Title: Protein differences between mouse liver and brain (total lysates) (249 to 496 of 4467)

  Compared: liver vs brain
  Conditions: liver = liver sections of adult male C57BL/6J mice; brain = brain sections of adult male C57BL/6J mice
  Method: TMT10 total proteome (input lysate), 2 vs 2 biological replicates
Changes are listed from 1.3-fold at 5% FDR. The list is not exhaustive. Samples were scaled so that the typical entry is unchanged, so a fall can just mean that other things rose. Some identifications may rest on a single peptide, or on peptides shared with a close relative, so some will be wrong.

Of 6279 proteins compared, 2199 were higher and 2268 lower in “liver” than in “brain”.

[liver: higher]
Gene	Protein	Factor	q
Cyp2d9	Cytochrome P450 2D9	12×	3e-06
Slc27a5	Long-chain fatty acid transport protein 5	12×	3e-06
Cyp4f15	Cyp4f15 protein	12×	5e-06
Gstt3	Glutathione S-transferase theta-3	11×	4e-05
Galm	Galactose mutarotase	11×	7e-06
Dmgdh	Dimethylglycine dehydrogenase, mitochondrial	11×	4e-06
Scd1	Acyl-CoA desaturase 1	11×	1e-05
Nat8f2	N-acetyltransferase family 8 member 2	11×	3e-06
Qprt	Nicotinate-nucleotide pyrophosphorylase [carboxylating]	11×	4e-06
Dpyd	Dihydropyrimidine dehydrogenase [NADP(+)]	11×	3e-06
Inmt	Indolethylamine N-methyltransferase	11×	2e-05
Ces3b	Carboxylesterase 3B	11×	3e-06
Gck	Hexokinase-4	11×	3e-06
Hsd17b6	17-beta-hydroxysteroid dehydrogenase type 6	11×	5e-06
Sec16b	Protein transport protein Sec16B	11×	3e-06
Lgals9	Galectin	11×	3e-06
Cyp2a5	Cytochrome P450 2A5	11×	6e-06
Cyp4v3	Cytochrome P450 4V2	11×	3e-06
Asl	Argininosuccinate lyase	11×	3e-06
Ca3	Carbonic anhydrase 3	11×	3e-05
Aqp8	Aquaporin-8	10×	4e-05
Rpgr	X-linked retinitis pigmentosa GTPase regulator	10×	3e-06
Acsl5	Acyl-CoA synthetase long-chain family member 5, isoform CRA_b	10×	3e-06
Krt18	Keratin, type I cytoskeletal 18	10×	3e-06
Aox2	Aldehyde oxidase 2	10×	3e-06
Tmem97	Sigma intracellular receptor 2	10×	7e-06
Iyd	Iodotyrosine deiodinase 1	10×	9e-06
Akr1d1	Aldo-keto reductase family 1 member D1	10×	7e-06
Fdx1	Adrenodoxin, mitochondrial	10×	3e-06
Ugt2b35	UDP-glucuronosyltransferase	10×	3e-06
Cyp2c70	Cytochrome P450 2C70	10×	3e-06
Csad	Cysteine sulfinic acid decarboxylase	10×	1e-05
Atp11c	Phospholipid-transporting ATPase	10×	3e-06
Glyctk	Glycerate kinase	10×	4e-06
Nat8f1	Protein Nat8f1	10×	3e-06
Ugt1a6	UDP-glucuronosyltransferase 1A6	9.9×	7e-06
Cyp7b1	Cytochrome P450 7B1	9.9×	5e-06
Slc38a4	Sodium-coupled neutral amino acid transporter 4	9.8×	4e-06
Tdo2	Tryptophan 2,3-dioxygenase	9.8×	7e-06
Gstp1	Glutathione S-transferase P 1	9.7×	3e-06
Tat	Tyrosine aminotransferase	9.7×	3e-06
Dpp4	Dipeptidyl peptidase 4	9.7×	3e-06
Kmo	Kynurenine 3-monooxygenase	9.7×	3e-06
Uroc1	Urocanate hydratase	9.6×	3e-06
Abcb11	Bile salt export pump	9.6×	3e-06
Gm4952	Glycine N-acyltransferase-like protein	9.6×	1e-05
Fbp1	Fructose-1,6-bisphosphatase 1	9.5×	3e-06
Sc5d	Lathosterol oxidase	9.5×	4e-05
Rtp3	Receptor-transporting protein 3	9.5×	6e-05
Cyp2c29	Cytochrome P450 2C29	9.5×	3e-06
Otc	Ornithine transcarbamylase, mitochondrial	9.4×	3e-06
Abcg8	ATP-binding cassette sub-family G member 8	9.4×	0.0001
Cyp1a2	Cytochrome P450	9.4×	5e-06
Pck1	Phosphoenolpyruvate carboxykinase, cytosolic [GTP]	9.4×	3e-06
Q91V76	Ester hydrolase C11orf54 homolog	9.3×	3e-05
Cyp4a12a	Cytochrome P450 4A12A	9.3×	3e-06
Ppl	Periplakin	9.2×	5e-06
Mia2	Melanoma inhibitory activity protein 2	9.2×	8e-05
Sephs2	Selenide, water dikinase 2	9.2×	3e-06
Pon3	Serum paraoxonase/lactonase 3	9.2×	3e-06
Cyp3a25	Cytochrome P450 3A25	9.2×	4e-06
Amdhd1	Probable imidazolonepropionase	9.1×	3e-06
Slc25a13	Electrogenic aspartate/glutamate antiporter SLC25A13, mitochondrial	9.1×	4e-06
P4hb	Protein disulfide-isomerase	9.1×	3e-06
Stra6l	Stimulated by retinoic acid gene 6 protein-like	9.1×	0.0001
Gls2	Glutaminase liver isoform, mitochondrial	9×	3e-06
Mtarc1	Mitochondrial amidoxime-reducing component 1	9×	3e-06
Paqr9	Membrane progesterone receptor epsilon	9×	4e-06
Naprt	Nicotinate phosphoribosyltransferase	9×	7e-06
Ahcy	Adenosylhomocysteinase	8.8×	4e-06
Sardh	Sarcosine dehydrogenase	8.8×	3e-06
Cldn3	Claudin-3	8.7×	5e-06
Mup3	Major urinary protein 3	8.6×	5e-06
Gm4951	Interferon-gamma-inducible GTPase Ifgga2 protein	8.6×	3e-06
Ces1f	Carboxylesterase 1F	8.6×	3e-06
Sec14l2	SEC14-like protein 2	8.6×	4e-06
Upb1	Beta-ureidopropionase	8.6×	2e-05
Agxt	Alanine--glyoxylate aminotransferase	8.5×	4e-06
Cyp2d22	Cytochrome P450 CYP2D22	8.4×	4e-06
Dhdh	Trans-1,2-dihydrobenzene-1,2-diol dehydrogenase	8.4×	6e-06
Ftl1	Ferritin light chain 1	8.4×	3e-06
Gsdmd	Gasdermin-D	8.4×	5e-06
Sult2a8	Sulfotransferase 2A8	8.3×	4e-06
Phlda1	Pleckstrin homology-like domain family A member 1	8.3×	2e-05
Ostc	Oligosaccharyltransferase complex subunit OSTC	8.3×	6e-06
Ebpl	Emopamil-binding protein-like	8.3×	1e-05
Dhfr	Dihydrofolate reductase	8.2×	5e-06
Pxmp2	Peroxisomal membrane protein 2	8.2×	3e-06
Gys2	Glycogen [starch] synthase, liver	8.2×	3e-06
Fkbp11	Peptidyl-prolyl cis-trans isomerase FKBP11	8.2×	5e-05
Akr1c19	Aldo-keto reductase family 1, member C19	8.2×	1e-05
Cyp2d26	Cytochrome P450 2D26	8.1×	5e-06
Sult1b1	Sulfotransferase 1B1	8.1×	2e-05
Gpx1	Glutathione peroxidase 1	8×	8e-06
Sord	Sorbitol dehydrogenase	8×	5e-06
Slc25a15	Mitochondrial ornithine transporter 1	8×	3e-06
Pla2g12b	Group XIIB phospholipase A2-like protein	8×	0.0004
Lgmn	Legumain	8×	1e-05
Rad54l2	Helicase ARIP4	8×	3e-05
Cyp2a12	Cytochrome P450 2A12	7.9×	3e-06
Cat	Catalase	7.9×	6e-06
Gstm3	Glutathione S-transferase Mu 3	7.8×	0.0001
Abcb4	Phosphatidylcholine translocator ABCB4	7.8×	3e-06
Sdc1	Syndecan-1	7.8×	2e-05
Pm20d1	N-fatty-acyl-amino acid synthase/hydrolase PM20D1	7.8×	4e-06
Cmah	Cytidine monophosphate-N-acetylneuraminic acid hydroxylase	7.8×	6e-06
Lman1	Protein ERGIC-53	7.8×	3e-06
Gckr	Glucokinase regulatory protein	7.7×	5e-06
Xdh	Xanthine dehydrogenase/oxidase	7.7×	3e-06
Cyp3a11	Cytochrome P450 3A11	7.6×	5e-06
Ddt	D-dopachrome decarboxylase	7.6×	3e-05
Tm7sf2	Delta(14)-sterol reductase	7.6×	6e-05
Ephx1	Epoxide hydrolase 1	7.5×	5e-06
Lipa	Lysosomal acid lipase/cholesteryl ester hydrolase	7.5×	2e-05
Abcc2	ATP-binding cassette sub-family C member 2	7.5×	5e-06
Hpgd	15-hydroxyprostaglandin dehydrogenase [NAD(+)]	7.5×	0.0001
Eppk1	Epiplakin	7.5×	5e-06
Iqgap2	Ras GTPase-activating-like protein IQGAP2	7.5×	3e-06
Akr1c14	3-alpha-hydroxysteroid dehydrogenase type 1	7.5×	4e-06
Mettl7a1	MCG20149, isoform CRA_a	7.4×	8e-06
Cyp39a1	24-hydroxycholesterol 7-alpha-hydroxylase	7.4×	7e-05
Mbl1	Mannose-binding protein A	7.4×	5e-06
Ttpa	Alpha-tocopherol transfer protein	7.4×	5e-06

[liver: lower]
Symbol	Name	Factor	q
Syngr1	Synaptogyrin-1	11×	2e-05
Stxbp1	Syntaxin-binding protein 1	11×	3e-06
Mpp2	MAGUK p55 subfamily member 2	11×	1e-05
Cnr1	Cannabinoid receptor 1	11×	0.0002
Lgi1	Leucine-rich glioma-inactivated protein 1	11×	3e-06
Gprasp1	G-protein coupled receptor-associated sorting protein 1	11×	4e-05
Napb	Beta-soluble NSF attachment protein	11×	3e-06
Lsamp	Limbic system-associated membrane protein	11×	3e-06
Homer1	Homer protein homolog 1	11×	2e-05
Gnaz	Guanine nucleotide-binding protein G(z) subunit alpha	11×	1e-05
Gria1	Glutamate receptor 1	11×	3e-05
Trpm3	Transient receptor potential cation channel subfamily M member 3	11×	8e-06
Impact	Protein IMPACT	11×	3e-05
Map1b	Microtubule-associated protein 1B	11×	3e-06
Fsd1	Fibronectin type III and SPRY domain-containing protein 1	11×	8e-06
Zfp28	Zinc finger protein 28	11×	4e-05
Adora1	Adenosine receptor A1	11×	6e-05
Prkcb	Protein kinase C beta type	11×	2e-05
Timp2	Metalloproteinase inhibitor 2	11×	4e-05
Map6	Microtubule-associated protein 6	11×	3e-06
Pak3	Serine/threonine-protein kinase PAK 3	11×	4e-06
Asrgl1	Isoaspartyl peptidase/L-asparaginase	11×	3e-06
Btbd17	BTB/POZ domain-containing protein 17	11×	1e-05
Sept8	Septin-8	11×	6e-06
Pvalb	Parvalbumin alpha	11×	3e-06
Aldoc	Fructose-bisphosphate aldolase C	11×	4e-06
Synj1	Synaptojanin-1	11×	3e-06
Bcas1	Breast carcinoma-amplified sequence 1 homolog	11×	6e-05
Srcin1	SRC kinase-signaling inhibitor 1	11×	3e-06
Tnr	Tenascin-R	11×	3e-05
Rundc3b	Gene model 440, (NCBI)	11×	2e-05
Slc2a3	Solute carrier family 2, facilitated glucose transporter member 3	11×	1e-05
Amph	Amphiphysin	11×	3e-06
Dbn1	Drebrin	11×	3e-06
Cnrip1	CB1 cannabinoid receptor-interacting protein 1	11×	6e-06
Mobp	Myelin-associated oligodendrocyte basic protein	10×	2e-05
Dpysl5	Dihydropyrimidinase-related protein 5	10×	3e-06
Pde1a	Phosphodiesterase	10×	2e-05
GOLGA7B	Golgin subfamily A member 7B	10×	1e-05
Fam171a2	Protein FAM171A2	10×	5e-06
Kcnab2	Voltage-gated potassium channel subunit beta-2	10×	0.0002
Phgdh	D-3-phosphoglycerate dehydrogenase	10×	9e-06
Rab27b	RAB27b, member RAS oncogene family, isoform CRA_a	10×	6e-05
F3	Tissue factor	10×	4e-05
Dlg2	Disks large homolog 2	10×	3e-06
Myo5a	Unconventional myosin-Va	10×	2e-05
Dlg4	Disks large homolog 4	10×	4e-06
Actr3b	Actin-related protein 3B	10×	6e-06
Mapt	Microtubule-associated protein	10×	5e-06
Hpca	Neuron-specific calcium-binding protein hippocalcin	10×	0.0001
Septin3	Neuronal-specific septin-3	10×	5e-06
Diras2	GTP-binding protein Di-Ras2	9.9×	4e-05
Ank2	Ankyrin-2	9.9×	3e-06
Sirpa	Signal-regulatory protein alpha	9.9×	3e-06
Gprin1	G protein-regulated inducer of neurite outgrowth 1	9.8×	7e-06
Prkcg	Protein kinase C gamma type	9.8×	3e-06
Map1a	Microtubule-associated protein 1A	9.8×	3e-06
Acan	Aggrecan core protein	9.8×	4e-06
Gabrg2	Gamma-aminobutyric acid receptor subunit gamma-2	9.7×	3e-06
Nptx1	Neuronal pentraxin 1	9.7×	3e-05
Ggt7	Glutathione hydrolase 7	9.7×	9e-06
Ppp3ca	Protein phosphatase 3 catalytic subunit alpha	9.6×	2e-05
Scn1a	Sodium channel protein type 1 subunit alpha	9.5×	8e-06
Cyria	CYFIP-related Rac1 interactor A	9.5×	4e-05
Tspan2	Tetraspanin-2	9.5×	3e-06
Snap91	Clathrin coat assembly protein AP180	9.5×	4e-06
Adgrl1	Adhesion G protein-coupled receptor L1	9.5×	4e-06
Hcn1	Potassium/sodium hyperpolarization-activated cyclic nucleotide-gated channel 1	9.4×	4e-06
Rab39b	RAB39B, member RAS oncogene family	9.4×	1e-05
Cd9	CD9 antigen	9.4×	1e-05
Rtn1	Reticulon	9.3×	3e-06
Grm1	Metabotropic glutamate receptor 1	9.3×	4e-06
Dpysl2	Dihydropyrimidinase-related protein 2	9.3×	3e-06
Slc1a4	Neutral amino acid transporter A	9.3×	1e-05
Ncald	Neurocalcin-delta	9.3×	0.0002
Trim2	Tripartite motif-containing protein 2	9.2×	7e-06
Tspan7	Tetraspanin-7	9.2×	4e-06
Madd	MAP kinase-activating death domain protein	9.2×	3e-06
Scai	Protein SCAI	9.2×	8e-05
Slc24a2	Sodium/potassium/calcium exchanger 2	9.2×	3e-06
Prr36	Protein Prr36	9.1×	8e-06
Nsf	Vesicle-fusing ATPase	9.1×	5e-06
Dpysl4	Dihydropyrimidinase-related protein 4	9.1×	3e-06
Gm45208	PRA1 family protein	9.1×	2e-05
Hk1	Hexokinase 1, isoform CRA_f	9.1×	6e-06
Ipcef1	Interactor protein for cytohesin exchange factors 1	9.1×	9e-05
Tubb3	Tubulin beta-3 chain	9.1×	3e-06
Ppp3r1	Calcineurin subunit B type 1	9.1×	2e-05
Camk2d	Calcium/calmodulin-dependent protein kinase type II subunit delta	9×	4e-05
Slc1a3	Excitatory amino acid transporter 1	9×	5e-06
S1pr5	Sphingosine 1-phosphate receptor 5	9×	6e-05
Add1	Alpha-adducin	8.9×	3e-06
Igsf8	Immunoglobulin superfamily member 8	8.9×	5e-06
Epb41l3	Band 4.1-like protein 3	8.9×	3e-06
Agpat4	1-acyl-sn-glycerol-3-phosphate acyltransferase delta	8.8×	3e-05
Glod5	Glyoxalase domain-containing protein 5	8.8×	0.0005
Erc2	ERC protein 2	8.8×	2e-05
Cadps	Calcium-dependent secretion activator 1	8.8×	3e-06
Prepl	Prolyl endopeptidase-like	8.8×	7e-06
Ncdn	Neurochondrin	8.8×	3e-06
Rab3c	Ras-related protein Rab-3C	8.8×	5e-06
Elavl4	ELAV-like protein 4	8.7×	3e-05
Scn8a	Sodium channel protein type 8 subunit alpha	8.7×	1e-05
Brsk1	Serine/threonine-protein kinase BRSK1	8.7×	6e-06
Gabrb2	Gamma-aminobutyric acid receptor subunit beta-2	8.7×	3e-06
Elavl3	ELAV-like protein 3	8.7×	7e-06
Dpp10	Inactive dipeptidyl peptidase 10	8.7×	3e-05
Scn2a	Sodium channel protein type 2 subunit alpha	8.7×	3e-06
Rasal1	RasGAP-activating-like protein 1	8.7×	9e-06
Glra1	Glycine receptor subunit alpha-1	8.6×	0.0001
Epb41l1	Band 4.1-like protein 1	8.6×	4e-06
Slc22a17	Solute carrier family 22 member 17	8.6×	2e-05
Dclk2	Serine/threonine-protein kinase DCLK2	8.6×	3e-06
Septin5	Septin-5	8.6×	4e-06
Akap5	A-kinase anchor protein 5	8.6×	5e-06
Vsnl1	Visinin-like protein 1	8.6×	1e-05
Ncam1	Neural cell adhesion molecule 1	8.6×	3e-06
Dgke	Diacylglycerol kinase epsilon	8.5×	3e-06
Ap3b2	AP-3 complex subunit beta-2	8.5×	5e-06
Syn3	Synapsin-3	8.5×	3e-06
Slc12a5	Solute carrier family 12 member 5	8.5×	3e-06
Add2	Beta-adducin	8.4×	3e-06
Tubgcp4	Gamma-tubulin complex component	8.4×	3e-05
Obsl1	Obscurin-like protein 1	8.3×	6e-05
Kctd16	BTB/POZ domain-containing protein KCTD16	8.3×	7e-06